A0A0R0FB78 Enoyl-ACP reductase in Glycine max

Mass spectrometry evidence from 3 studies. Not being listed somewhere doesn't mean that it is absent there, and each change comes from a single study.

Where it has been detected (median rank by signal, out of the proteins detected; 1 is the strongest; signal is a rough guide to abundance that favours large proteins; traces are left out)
- seed | #330 of 3500 (1 study)
- alternative protein food | #660 of 4300 (1 study)
- leaf | #1800 of 7200 (1 study)